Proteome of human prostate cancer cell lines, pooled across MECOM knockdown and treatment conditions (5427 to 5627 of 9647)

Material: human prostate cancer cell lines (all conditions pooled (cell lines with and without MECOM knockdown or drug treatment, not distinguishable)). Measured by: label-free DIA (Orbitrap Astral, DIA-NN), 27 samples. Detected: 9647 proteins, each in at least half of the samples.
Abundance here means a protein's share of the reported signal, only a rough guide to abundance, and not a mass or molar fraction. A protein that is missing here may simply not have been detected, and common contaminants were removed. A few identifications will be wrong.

{"rank": 5427, "gene name": "TMEM168", "accession": "Q9H0V1", "share (ppm)": 13, "seen in": "27/27"}
{"rank": 5428, "gene name": "TBCEL", "accession": "Q5QJ74", "share (ppm)": 13, "seen in": "27/27"}
{"rank": 5429, "gene name": "ZNF579", "accession": "Q8NAF0", "share (ppm)": 13, "seen in": "27/27"}
{"rank": 5430, "gene name": "MRPL42", "accession": "Q9Y6G3", "share (ppm)": 13, "seen in": "27/27"}
{"rank": 5431, "gene name": "MAGI1", "accession": "Q96QZ7", "share (ppm)": 13, "seen in": "27/27"}
{"rank": 5432, "gene name": "TSC22D4", "accession": "Q9Y3Q8", "share (ppm)": 13, "seen in": "27/27"}
{"rank": 5433, "gene name": "RAPGEF6", "accession": "Q8TEU7", "share (ppm)": 13, "seen in": "27/27"}
{"rank": 5434, "gene name": "NSRP1", "accession": "Q9H0G5", "share (ppm)": 13, "seen in": "27/27"}
{"rank": 5435, "gene name": "COX17", "accession": "Q14061", "share (ppm)": 13, "seen in": "27/27"}
{"rank": 5436, "gene name": "KLHL11", "accession": "Q9NVR0", "share (ppm)": 13, "seen in": "27/27"}
{"rank": 5437, "gene name": "KDF1", "accession": "Q8NAX2", "share (ppm)": 13, "seen in": "27/27"}
{"rank": 5438, "gene name": "POMGNT1", "accession": "Q8WZA1", "share (ppm)": 13, "seen in": "27/27"}
{"rank": 5439, "gene name": "CENPH", "accession": "Q9H3R5", "share (ppm)": 13, "seen in": "27/27"}
{"rank": 5440, "gene name": "BAG4", "accession": "O95429", "share (ppm)": 13, "seen in": "27/27"}
{"rank": 5441, "gene name": "DNAJB2", "accession": "P25686", "share (ppm)": 13, "seen in": "27/27"}
{"rank": 5442, "gene name": "ZFAND5", "accession": "O76080", "share (ppm)": 13, "seen in": "27/27"}
{"rank": 5443, "gene name": "PAAT", "accession": "Q9H8K7", "share (ppm)": 13, "seen in": "27/27"}
{"rank": 5444, "gene name": "TNRC6B", "accession": "Q9UPQ9", "share (ppm)": 13, "seen in": "27/27"}
{"rank": 5445, "gene name": "PKMYT1", "accession": "Q99640", "share (ppm)": 13, "seen in": "27/27"}
{"rank": 5446, "gene name": "IBTK", "accession": "Q9P2D0", "share (ppm)": 13, "seen in": "27/27"}
{"rank": 5447, "gene name": "STXBP5", "accession": "Q5T5C0", "share (ppm)": 13, "seen in": "27/27"}
{"rank": 5448, "gene name": "ZNF318", "accession": "Q5VUA4", "share (ppm)": 13, "seen in": "27/27"}
{"rank": 5449, "gene name": "TCIRG1", "accession": "Q13488", "share (ppm)": 13, "seen in": "27/27"}
{"rank": 5450, "gene name": "ALG9", "accession": "Q9H6U8", "share (ppm)": 13, "seen in": "27/27"}
{"rank": 5451, "gene name": "UTP23", "accession": "Q9BRU9", "share (ppm)": 13, "seen in": "27/27"}
{"rank": 5452, "gene name": "GSTM2", "accession": "P28161", "share (ppm)": 13, "seen in": "21/27"}
{"rank": 5453, "gene name": "RARS2", "accession": "Q5T160", "share (ppm)": 13, "seen in": "27/27"}
{"rank": 5454, "gene name": "NRBF2", "accession": "Q96F24", "share (ppm)": 13, "seen in": "27/27"}
{"rank": 5455, "gene name": "SIVA1", "accession": "O15304", "share (ppm)": 13, "seen in": "27/27"}
{"rank": 5456, "gene name": "KIFAP3", "accession": "Q92845", "share (ppm)": 13, "seen in": "27/27"}
{"rank": 5457, "gene name": "DEPTOR", "accession": "Q8TB45", "share (ppm)": 13, "seen in": "27/27"}
{"rank": 5458, "gene name": "PDE4D", "accession": "Q08499", "share (ppm)": 13, "seen in": "27/27"}
{"rank": 5459, "gene name": "NLRX1", "accession": "Q86UT6", "share (ppm)": 13, "seen in": "27/27"}
{"rank": 5460, "gene name": "IFT22", "accession": "Q9H7X7", "share (ppm)": 13, "seen in": "27/27"}
{"rank": 5461, "gene name": "SLC25A29", "accession": "Q8N8R3", "share (ppm)": 13, "seen in": "27/27"}
{"rank": 5462, "gene name": "PHKA2", "accession": "P46019", "share (ppm)": 13, "seen in": "27/27"}
{"rank": 5463, "gene name": "WDR19", "accession": "Q8NEZ3", "share (ppm)": 13, "seen in": "27/27"}
{"rank": 5464, "gene name": "SMARCAL1", "accession": "Q9NZC9", "share (ppm)": 13, "seen in": "27/27"}
{"rank": 5465, "gene name": "CDK19", "accession": "Q9BWU1", "share (ppm)": 13, "seen in": "27/27"}
{"rank": 5466, "gene name": "PRXL2B", "accession": "Q8TBF2", "share (ppm)": 13, "seen in": "27/27"}
{"rank": 5467, "gene name": "POMGNT2", "accession": "Q8NAT1", "share (ppm)": 13, "seen in": "27/27"}
{"rank": 5468, "gene name": "TRIM56", "accession": "Q9BRZ2", "share (ppm)": 13, "seen in": "27/27"}
{"rank": 5469, "gene name": "RNF167", "accession": "Q9H6Y7", "share (ppm)": 13, "seen in": "27/27"}
{"rank": 5470, "gene name": "LIMD1", "accession": "Q9UGP4", "share (ppm)": 13, "seen in": "27/27"}
{"rank": 5471, "gene name": "CIC", "accession": "Q96RK0", "share (ppm)": 13, "seen in": "27/27"}
{"rank": 5472, "gene name": "DDA1", "accession": "Q9BW61", "share (ppm)": 13, "seen in": "27/27"}
{"rank": 5473, "gene name": "AGPAT3", "accession": "Q9NRZ7", "share (ppm)": 13, "seen in": "27/27"}
{"rank": 5474, "gene name": "MTFR1", "accession": "Q15390", "share (ppm)": 13, "seen in": "27/27"}
{"rank": 5475, "gene name": "DDHD2", "accession": "O94830", "share (ppm)": 13, "seen in": "27/27"}
{"rank": 5476, "gene name": "KCTD21", "accession": "Q4G0X4", "share (ppm)": 13, "seen in": "27/27"}
{"rank": 5477, "gene name": "OPA3", "accession": "Q9H6K4", "share (ppm)": 13, "seen in": "27/27"}
{"rank": 5478, "gene name": "ZNF330", "accession": "Q9Y3S2", "share (ppm)": 13, "seen in": "27/27"}
{"rank": 5479, "gene name": "ZMYND8", "accession": "Q9ULU4", "share (ppm)": 13, "seen in": "27/27"}
{"rank": 5480, "gene name": "UCK1", "accession": "Q9HA47", "share (ppm)": 13, "seen in": "27/27"}
{"rank": 5481, "gene name": "RPS6KA2", "accession": "Q15349", "share (ppm)": 13, "seen in": "27/27"}
{"rank": 5482, "gene name": "TAOK3", "accession": "Q9H2K8", "share (ppm)": 13, "seen in": "27/27"}
{"rank": 5483, "gene name": "ZFAND6", "accession": "Q6FIF0", "share (ppm)": 13, "seen in": "27/27"}
{"rank": 5484, "gene name": "ARHGEF12", "accession": "Q9NZN5", "share (ppm)": 13, "seen in": "27/27"}
{"rank": 5485, "gene name": "DHX35", "accession": "Q9H5Z1", "share (ppm)": 13, "seen in": "27/27"}
{"rank": 5486, "gene name": "AMZ2", "accession": "Q86W34", "share (ppm)": 13, "seen in": "27/27"}
{"rank": 5487, "gene name": "CACTIN", "accession": "Q8WUQ7", "share (ppm)": 13, "seen in": "27/27"}
{"rank": 5488, "gene name": "DMAC2", "accession": "Q9NW81", "share (ppm)": 13, "seen in": "27/27"}
{"rank": 5489, "gene name": "PIAS2", "accession": "O75928", "share (ppm)": 13, "seen in": "27/27"}
{"rank": 5490, "gene name": "SELENOM", "accession": "Q8WWX9", "share (ppm)": 13, "seen in": "26/27"}
{"rank": 5491, "gene name": "CNOT4", "accession": "O95628", "share (ppm)": 13, "seen in": "27/27"}
{"rank": 5492, "gene name": "KBTBD11", "accession": "O94819", "share (ppm)": 13, "seen in": "27/27"}
{"rank": 5493, "gene name": "AP3S2", "accession": "P59780", "share (ppm)": 13, "seen in": "27/27"}
{"rank": 5494, "gene name": "GSTT1", "accession": "P30711", "share (ppm)": 13, "seen in": "21/27"}
{"rank": 5495, "gene name": "NAT1", "accession": "P18440", "share (ppm)": 13, "seen in": "27/27"}
{"rank": 5496, "gene name": "RNF169", "accession": "Q8NCN4", "share (ppm)": 13, "seen in": "27/27"}
{"rank": 5497, "gene name": "EXTL2", "accession": "Q9UBQ6", "share (ppm)": 13, "seen in": "27/27"}
{"rank": 5498, "gene name": "PRKCA", "accession": "P17252", "share (ppm)": 13, "seen in": "27/27"}
{"rank": 5499, "gene name": "TMEM237", "accession": "Q96Q45", "share (ppm)": 13, "seen in": "27/27"}
{"rank": 5500, "gene name": "TAF1", "accession": "P21675", "share (ppm)": 13, "seen in": "27/27"}
{"rank": 5501, "gene name": "SLC12A9", "accession": "Q9BXP2", "share (ppm)": 13, "seen in": "27/27"}
{"rank": 5502, "gene name": "TUBE1", "accession": "Q9UJT0", "share (ppm)": 13, "seen in": "27/27"}
{"rank": 5503, "gene name": "KLK11", "accession": "Q9UBX7", "share (ppm)": 13, "seen in": "20/27"}
{"rank": 5504, "gene name": "RAB39A", "accession": "Q14964", "share (ppm)": 13, "seen in": "18/27"}
{"rank": 5505, "gene name": "EGLN1", "accession": "Q9GZT9", "share (ppm)": 13, "seen in": "27/27"}
{"rank": 5506, "gene name": "KDM3A", "accession": "Q9Y4C1", "share (ppm)": 13, "seen in": "27/27"}
{"rank": 5507, "gene name": "ATG5", "accession": "Q9H1Y0", "share (ppm)": 13, "seen in": "27/27"}
{"rank": 5508, "gene name": "AP3M2", "accession": "P53677", "share (ppm)": 13, "seen in": "27/27"}
{"rank": 5509, "gene name": "GALNS", "accession": "P34059", "share (ppm)": 13, "seen in": "27/27"}
{"rank": 5510, "gene name": "ERICH1", "accession": "Q86X53", "share (ppm)": 13, "seen in": "27/27"}
{"rank": 5511, "gene name": "USP11", "accession": "P51784", "share (ppm)": 13, "seen in": "27/27"}
{"rank": 5512, "gene name": "FMNL3", "accession": "Q8IVF7", "share (ppm)": 13, "seen in": "27/27"}
{"rank": 5513, "gene name": "TP53I3", "accession": "Q53FA7", "share (ppm)": 13, "seen in": "26/27"}
{"rank": 5514, "gene name": "RAI1", "accession": "Q7Z5J4", "share (ppm)": 13, "seen in": "27/27"}
{"rank": 5515, "gene name": "CNNM3", "accession": "Q8NE01", "share (ppm)": 13, "seen in": "27/27"}
{"rank": 5516, "gene name": "IPO11", "accession": "Q9UI26", "share (ppm)": 13, "seen in": "27/27"}
{"rank": 5517, "gene name": "CTDSP1", "accession": "Q9GZU7", "share (ppm)": 13, "seen in": "27/27"}
{"rank": 5518, "gene name": "AURKA", "accession": "O14965", "share (ppm)": 13, "seen in": "27/27"}
{"rank": 5519, "gene name": "PRKAB1", "accession": "Q9Y478", "share (ppm)": 13, "seen in": "27/27"}
{"rank": 5520, "gene name": "NUS1", "accession": "Q96E22", "share (ppm)": 13, "seen in": "27/27"}
{"rank": 5521, "gene name": "SMIM20", "accession": "Q8N5G0", "share (ppm)": 13, "seen in": "27/27"}
{"rank": 5522, "gene name": "MID1IP1", "accession": "Q9NPA3", "share (ppm)": 13, "seen in": "27/27"}
{"rank": 5523, "gene name": "SLC38A10", "accession": "Q9HBR0", "share (ppm)": 13, "seen in": "27/27"}
{"rank": 5524, "gene name": "RYBP", "accession": "Q8N488", "share (ppm)": 13, "seen in": "27/27"}
{"rank": 5525, "gene name": "GDE1", "accession": "Q9NZC3", "share (ppm)": 13, "seen in": "27/27"}
{"rank": 5526, "gene name": "CWC25", "accession": "Q9NXE8", "share (ppm)": 13, "seen in": "27/27"}
{"rank": 5527, "gene name": "CENATAC", "accession": "Q86UT8", "share (ppm)": 13, "seen in": "27/27"}
{"rank": 5528, "gene name": "PIAS3", "accession": "Q9Y6X2", "share (ppm)": 13, "seen in": "27/27"}
{"rank": 5529, "gene name": "FGD4", "accession": "Q96M96", "share (ppm)": 13, "seen in": "27/27"}
{"rank": 5530, "gene name": "FNBP1", "accession": "Q96RU3", "share (ppm)": 13, "seen in": "27/27"}
{"rank": 5531, "gene name": "BLOC1S6", "accession": "Q9UL45", "share (ppm)": 13, "seen in": "27/27"}
{"rank": 5532, "gene name": "HAUS7", "accession": "Q99871", "share (ppm)": 13, "seen in": "27/27"}
{"rank": 5533, "gene name": "CMTM4", "accession": "Q8IZR5", "share (ppm)": 13, "seen in": "27/27"}
{"rank": 5534, "gene name": "GTSE1", "accession": "Q9NYZ3", "share (ppm)": 13, "seen in": "27/27"}
{"rank": 5535, "gene name": "ANKRD13A", "accession": "Q8IZ07", "share (ppm)": 13, "seen in": "27/27"}
{"rank": 5536, "gene name": "NFX1", "accession": "Q12986", "share (ppm)": 13, "seen in": "27/27"}
{"rank": 5537, "gene name": "PYROXD1", "accession": "Q8WU10", "share (ppm)": 13, "seen in": "27/27"}
{"rank": 5538, "gene name": "LIPA", "accession": "P38571", "share (ppm)": 13, "seen in": "27/27"}
{"rank": 5539, "gene name": "SETDB1", "accession": "Q15047", "share (ppm)": 13, "seen in": "27/27"}
{"rank": 5540, "gene name": "TRMT61B", "accession": "Q9BVS5", "share (ppm)": 13, "seen in": "27/27"}
{"rank": 5541, "gene name": "ZNF316", "accession": "A6NFI3", "share (ppm)": 13, "seen in": "27/27"}
{"rank": 5542, "gene name": "TAF12", "accession": "Q16514", "share (ppm)": 13, "seen in": "27/27"}
{"rank": 5543, "gene name": "EVPL", "accession": "Q92817", "share (ppm)": 13, "seen in": "27/27"}
{"rank": 5544, "gene name": "MTIF2", "accession": "P46199", "share (ppm)": 13, "seen in": "27/27"}
{"rank": 5545, "gene name": "MSH2", "accession": "P43246", "share (ppm)": 13, "seen in": "27/27"}
{"rank": 5546, "gene name": "RILPL1", "accession": "Q5EBL4", "share (ppm)": 13, "seen in": "27/27"}
{"rank": 5547, "gene name": "DCAF1", "accession": "Q9Y4B6", "share (ppm)": 13, "seen in": "27/27"}
{"rank": 5548, "gene name": "HOOK3", "accession": "Q86VS8", "share (ppm)": 13, "seen in": "27/27"}
{"rank": 5549, "gene name": "POLE2", "accession": "P56282", "share (ppm)": 13, "seen in": "27/27"}
{"rank": 5550, "gene name": "PANX1", "accession": "Q96RD7", "share (ppm)": 13, "seen in": "27/27"}
{"rank": 5551, "gene name": "HPS3", "accession": "Q969F9", "share (ppm)": 13, "seen in": "27/27"}
{"rank": 5552, "gene name": "WDR54", "accession": "Q9H977", "share (ppm)": 13, "seen in": "27/27"}
{"rank": 5553, "gene name": "MTMR3", "accession": "Q13615", "share (ppm)": 13, "seen in": "27/27"}
{"rank": 5554, "gene name": "GLCE", "accession": "O94923", "share (ppm)": 13, "seen in": "27/27"}
{"rank": 5555, "gene name": "FCHO2", "accession": "Q0JRZ9", "share (ppm)": 13, "seen in": "27/27"}
{"rank": 5556, "gene name": "SRGAP1", "accession": "Q7Z6B7", "share (ppm)": 13, "seen in": "27/27"}
{"rank": 5557, "gene name": "RADX", "accession": "Q6NSI4", "share (ppm)": 13, "seen in": "24/27"}
{"rank": 5558, "gene name": "IKBIP", "accession": "Q70UQ0", "share (ppm)": 13, "seen in": "27/27"}
{"rank": 5559, "gene name": "UBR1", "accession": "Q8IWV7", "share (ppm)": 13, "seen in": "27/27"}
{"rank": 5560, "gene name": "PIGQ", "accession": "Q9BRB3", "share (ppm)": 13, "seen in": "27/27"}
{"rank": 5561, "gene name": "ZNF280C", "accession": "Q8ND82", "share (ppm)": 13, "seen in": "27/27"}
{"rank": 5562, "gene name": "MARF1", "accession": "Q9Y4F3", "share (ppm)": 13, "seen in": "27/27"}
{"rank": 5563, "gene name": "CAMKK2", "accession": "Q96RR4", "share (ppm)": 13, "seen in": "27/27"}
{"rank": 5564, "gene name": "UPRT", "accession": "Q96BW1", "share (ppm)": 13, "seen in": "27/27"}
{"rank": 5565, "gene name": "JADE3", "accession": "Q92613", "share (ppm)": 13, "seen in": "27/27"}
{"rank": 5566, "gene name": "GAB1", "accession": "Q13480", "share (ppm)": 13, "seen in": "27/27"}
{"rank": 5567, "gene name": "FAM169A", "accession": "Q9Y6X4", "share (ppm)": 13, "seen in": "27/27"}
{"rank": 5568, "gene name": "MBOAT2", "accession": "Q6ZWT7", "share (ppm)": 13, "seen in": "27/27"}
{"rank": 5569, "gene name": "ZGPAT", "accession": "Q8N5A5", "share (ppm)": 12, "seen in": "27/27"}
{"rank": 5570, "gene name": "UTRN", "accession": "P46939", "share (ppm)": 12, "seen in": "27/27"}
{"rank": 5571, "gene name": "PAX9", "accession": "P55771", "share (ppm)": 12, "seen in": "27/27"}
{"rank": 5572, "gene name": "DENND11", "accession": "A4D1U4", "share (ppm)": 12, "seen in": "27/27"}
{"rank": 5573, "gene name": "TSPYL2", "accession": "Q9H2G4", "share (ppm)": 12, "seen in": "27/27"}
{"rank": 5574, "gene name": "ZBTB33", "accession": "Q86T24", "share (ppm)": 12, "seen in": "27/27"}
{"rank": 5575, "gene name": "FARP2", "accession": "O94887", "share (ppm)": 12, "seen in": "27/27"}
{"rank": 5576, "gene name": "TNRC6A", "accession": "Q8NDV7", "share (ppm)": 12, "seen in": "27/27"}
{"rank": 5577, "gene name": "DTL", "accession": "Q9NZJ0", "share (ppm)": 12, "seen in": "27/27"}
{"rank": 5578, "gene name": "UBE2J1", "accession": "Q9Y385", "share (ppm)": 12, "seen in": "27/27"}
{"rank": 5579, "gene name": "FAM89B", "accession": "Q8N5H3", "share (ppm)": 12, "seen in": "27/27"}
{"rank": 5580, "gene name": "KDM6A", "accession": "O15550", "share (ppm)": 12, "seen in": "27/27"}
{"rank": 5581, "gene name": "P3H3", "accession": "Q8IVL6", "share (ppm)": 12, "seen in": "25/27"}
{"rank": 5582, "gene name": "STARD7", "accession": "Q9NQZ5", "share (ppm)": 12, "seen in": "27/27"}
{"rank": 5583, "gene name": "SAC3D1", "accession": "A6NKF1", "share (ppm)": 12, "seen in": "27/27"}
{"rank": 5584, "gene name": "TASOR", "accession": "Q9UK61", "share (ppm)": 12, "seen in": "27/27"}
{"rank": 5585, "gene name": "TEAD3", "accession": "Q99594", "share (ppm)": 12, "seen in": "27/27"}
{"rank": 5586, "gene name": "PLA2G4A", "accession": "P47712", "share (ppm)": 12, "seen in": "25/27"}
{"rank": 5587, "gene name": "LIMK2", "accession": "P53671", "share (ppm)": 12, "seen in": "27/27"}
{"rank": 5588, "gene name": "DYRK1A", "accession": "Q13627", "share (ppm)": 12, "seen in": "27/27"}
{"rank": 5589, "gene name": "HEATR5B", "accession": "Q9P2D3", "share (ppm)": 12, "seen in": "27/27"}
{"rank": 5590, "gene name": "PKP4", "accession": "Q99569", "share (ppm)": 12, "seen in": "27/27"}
{"rank": 5591, "gene name": "EOGT", "accession": "Q5NDL2", "share (ppm)": 12, "seen in": "27/27"}
{"rank": 5592, "gene name": "CDC42EP4", "accession": "Q9H3Q1", "share (ppm)": 12, "seen in": "27/27"}
{"rank": 5593, "gene name": "MPDZ", "accession": "O75970", "share (ppm)": 12, "seen in": "27/27"}
{"rank": 5594, "gene name": "ZNF592", "accession": "Q92610", "share (ppm)": 12, "seen in": "27/27"}
{"rank": 5595, "gene name": "INO80C", "accession": "Q6PI98", "share (ppm)": 12, "seen in": "27/27"}
{"rank": 5596, "gene name": "MEN1", "accession": "O00255", "share (ppm)": 12, "seen in": "27/27"}
{"rank": 5597, "gene name": "ATP6V0A2", "accession": "Q9Y487", "share (ppm)": 12, "seen in": "27/27"}
{"rank": 5598, "gene name": "PI4K2A", "accession": "Q9BTU6", "share (ppm)": 12, "seen in": "27/27"}
{"rank": 5599, "gene name": "DENND4A", "accession": "Q7Z401", "share (ppm)": 12, "seen in": "27/27"}
{"rank": 5600, "gene name": "SSH2", "accession": "Q76I76", "share (ppm)": 12, "seen in": "27/27"}
{"rank": 5601, "gene name": "CTU1", "accession": "Q7Z7A3", "share (ppm)": 12, "seen in": "27/27"}
{"rank": 5602, "gene name": "LYSMD3", "accession": "Q7Z3D4", "share (ppm)": 12, "seen in": "27/27"}
{"rank": 5603, "gene name": "HUS1", "accession": "O60921", "share (ppm)": 12, "seen in": "27/27"}
{"rank": 5604, "gene name": "ZNF703", "accession": "Q9H7S9", "share (ppm)": 12, "seen in": "26/27"}
{"rank": 5605, "gene name": "CEP170B", "accession": "Q9Y4F5", "share (ppm)": 12, "seen in": "27/27"}
{"rank": 5606, "gene name": "MED27", "accession": "Q6P2C8", "share (ppm)": 12, "seen in": "27/27"}
{"rank": 5607, "gene name": "PARL", "accession": "Q9H300", "share (ppm)": 12, "seen in": "27/27"}
{"rank": 5608, "gene name": "ZFHX4", "accession": "Q86UP3", "share (ppm)": 12, "seen in": "27/27"}
{"rank": 5609, "gene name": "CDK16", "accession": "Q00536", "share (ppm)": 12, "seen in": "27/27"}
{"rank": 5610, "gene name": "CTSL", "accession": "P07711", "share (ppm)": 12, "seen in": "27/27"}
{"rank": 5611, "gene name": "NXT1", "accession": "Q9UKK6", "share (ppm)": 12, "seen in": "27/27"}
{"rank": 5612, "gene name": "GNPAT", "accession": "O15228", "share (ppm)": 12, "seen in": "27/27"}
{"rank": 5613, "gene name": "PMM1", "accession": "Q92871", "share (ppm)": 12, "seen in": "27/27"}
{"rank": 5614, "gene name": "COMTD1", "accession": "Q86VU5", "share (ppm)": 12, "seen in": "27/27"}
{"rank": 5615, "gene name": "WDFY1", "accession": "Q8IWB7", "share (ppm)": 12, "seen in": "27/27"}
{"rank": 5616, "gene name": "DNAJC5", "accession": "Q9H3Z4", "share (ppm)": 12, "seen in": "27/27"}
{"rank": 5617, "gene name": "SIAE", "accession": "Q9HAT2", "share (ppm)": 12, "seen in": "27/27"}
{"rank": 5618, "gene name": "BRSK1", "accession": "Q8TDC3", "share (ppm)": 12, "seen in": "27/27"}
{"rank": 5619, "gene name": "CRCP", "accession": "O75575", "share (ppm)": 12, "seen in": "27/27"}
{"rank": 5620, "gene name": "ZFP36L1", "accession": "Q07352", "share (ppm)": 12, "seen in": "27/27"}
{"rank": 5621, "gene name": "GPRIN1", "accession": "Q7Z2K8", "share (ppm)": 12, "seen in": "27/27"}
{"rank": 5622, "gene name": "LAMB2", "accession": "P55268", "share (ppm)": 12, "seen in": "27/27"}
{"rank": 5623, "gene name": "CLCN3", "accession": "P51790", "share (ppm)": 12, "seen in": "27/27"}
{"rank": 5624, "gene name": "IFT74", "accession": "Q96LB3", "share (ppm)": 12, "seen in": "27/27"}
{"rank": 5625, "gene name": "SERPINI1", "accession": "Q99574", "share (ppm)": 12, "seen in": "27/27"}
{"rank": 5626, "gene name": "ZHX2", "accession": "Q9Y6X8", "share (ppm)": 12, "seen in": "27/27"}
{"rank": 5627, "gene name": "CBR3", "accession": "O75828", "share (ppm)": 12, "seen in": "27/27"}